== Rattus norvegicus Ugdh (UDP-glucose 6-dehydrogenase) [O70199] ==

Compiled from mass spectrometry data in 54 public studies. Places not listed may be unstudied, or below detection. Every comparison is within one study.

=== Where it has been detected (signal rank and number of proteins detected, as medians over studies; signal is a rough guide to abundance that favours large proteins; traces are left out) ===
RCS cells — rank 120 of 3400 (1 study)
heart primordium — rank 310 of 7200 (1 study)
C6 cells — rank 170 of 1300 (1 study)
colon — rank 200 of 1800 (1 study)
cardiomyocyte-neuron co-culture — rank 270 of 2500 (1 study)
liver — rank 310 of 3300 (13 studies, middle half 260 to 540)
primitive heart tube — rank 510 of 7100 (1 study)
cardiac fibroblasts — rank 330 of 2800 (1 study)
astrocytes — rank 310 of 2200 (2 studies, 97 to 530)
liver microtissues — rank 230 of 880 (1 study)
skin — rank 240 of 780 (1 study)
primary hepatocytes — rank 400 of 2200 (1 study)
bone marrow mesenchymal stromal cells — rank 810 of 7300 (1 study)
R28 cells — rank 620 of 4200 (1 study)
kidney — rank 610 of 4000 (6 studies, 370 to 860)
kidney tubules — rank 950 of 5900 (1 study)
bronchoalveolar lavage fluid — rank 540 of 1100 (1 study)
INS-1 832/13 cells — rank 940 of 3200 (1 study)
urine — rank 760 of 1900 (1 study)
Sertoli cells — rank 1200 of 4400 (1 study)
INS-1 cells — rank 1300 of 5000 (1 study)
ovary — rank 1000 of 2400 (1 study)
oligodendrocyte precursor cells — rank 1300 of 3400 (1 study)
cardiomyocytes — rank 1400 of 4000 (3 studies, 400 to 1600)
muscle — rank 890 of 1400 (1 study)
glomerulus — rank 2200 of 6200 (1 study)
NR8383 cells — rank 2500 of 6000 (1 study)
INS-1E cells — rank 3200 of 10000 (1 study)
atrial cardiomyocytes — rank 2100 of 4400 (1 study)
lung — rank 3000 of 7600 (2 studies, 2400 to 3600)
submandibular gland — rank 2500 of 4700 (1 study)
PC12 cells — rank 2300 of 3900 (1 study)
spinal cord — rank 2600 of 4800 (2 studies, 1300 to 4000)
prostate — rank 2500 of 3900 (1 study)

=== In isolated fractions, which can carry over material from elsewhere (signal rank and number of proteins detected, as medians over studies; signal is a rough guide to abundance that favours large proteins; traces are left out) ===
outer renal cortex, depleted of abundant proteins — rank 290 of 1500 (1 study)
juxtamedullary renal cortex, depleted of abundant proteins — rank 340 of 1500 (1 study)
liver, microsomes — rank 1100 of 5400 (1 study)
INS-1E cells, cytoplasm — rank 1800 of 6800 (1 study)

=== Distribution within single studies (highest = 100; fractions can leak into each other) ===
liver 100, kidney 44, skeletal muscle 3, lung 2, down to testis 1
kidney 100, lung 8, skeletal muscle 5, testis 3
microvascular fragment spheroids 100, angiotumoroids 75, tumor cell spheroids 42
fractions of INS-1E cells: cytoplasm 100, whole 42, membranes 3, nucleus 2

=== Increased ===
angiotumoroids of primary rat breast tumor cells co-cultured with adipose-derived microvascular fragments in low-attachment culture vs spheroids of primary rat breast tumor cells grown in low-attachment culture; angiotumoroid (tumor cells plus microvascular fragments) vs tumor cell spheroid: 1.8× (n=4)
liver of adult male Sprague-Dawley rats fed a standard diet; low-dose disulfiram vs control diet: 1.5× (n=8)
liver of adult male Sprague-Dawley rats fed a standard diet; high-dose disulfiram vs control diet: 1.7× (n=8)
lung tissue of rats; 6 h after oleic acid vs before treatment: 1.7× (n=3)
lung tissue of rats; 24 h after oleic acid vs before treatment: 1.8× (n=3)
neonatal rat ventricular myocytes in culture; Tbx18 transduction vs GFP transduction: 1.8× (n=5)
spinal cord of adult Sprague-Dawley rats; cryoapplication spinal cord injury site vs intact (15 h): 2.9× (n=2)

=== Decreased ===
colonic epithelial cells isolated from male Wistar Munich rats; bile acid diet (1% w/w, 10 days) vs control diet: 1.5× (n=5)
membrane-enriched fraction of rat L6 myoblast cell line differentiated into myotubes; 1 day of differentiation vs undifferentiated myoblasts: 1.4× (n=3)
membrane-enriched fraction of rat L6 myoblast cell line differentiated into myotubes; 3 days of differentiation vs undifferentiated myoblasts: 1.5× (n=3)
membrane-enriched fraction of rat L6 myoblast cell line differentiated into myotubes; 7-day myotubes vs undifferentiated myoblasts: 1.9× (n=3)
liver of adult female Wistar rats; pregnancy (day 18 of gestation) vs non-pregnant: 1.9× (n=7)

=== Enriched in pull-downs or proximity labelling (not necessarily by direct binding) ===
RFP-Trap pull-downs from neonatal rat ventricular myocytes; PDE2A2-mCherry pull-down vs mCherry alone: quantified only in PDE2A2 bait (n=3)
RFP-Trap pull-downs from neonatal rat ventricular myocytes; PDE3A1-mCherry pull-down vs mCherry alone: quantified only in PDE3A1 bait (n=3)

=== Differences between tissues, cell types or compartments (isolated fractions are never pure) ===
Rattus norvegicus; brain vs liver: quantified only in liver (n=3)
Rattus norvegicus; C6 glioma cells vs astrocytes: 7× lower (n=11)
Rattus norvegicus INS-1E cells; cytoplasm vs total lysate: 1.7× higher (n=3)
Rattus norvegicus INS-1E cells; membrane fraction vs total lysate: 16× lower (n=3)
Rattus norvegicus INS-1E cells; nucleus vs total lysate: 18× lower (n=3)
Rattus norvegicus; kidney vs lung: 32× higher (n=8, technical repeats)
Rattus norvegicus; kidney vs liver: 1.7× lower (n=3)
Rattus norvegicus; tubules vs glomeruli, after ex vivo perifusion: 4.2× higher (n=3)
Rattus norvegicus; liver vs brain: quantified only in liver (n=8, technical repeats)
Rattus norvegicus; lung vs kidney: 14× lower (n=4)
Rattus norvegicus; leg muscle vs kidney: 18× lower (n=4)
Rattus norvegicus; testis vs liver, both fresh frozen: 22× lower (n=4)
Rattus norvegicus; testis vs kidney: 34× lower (n=4)
Rattus norvegicus; testis vs liver: 11× lower (n=3)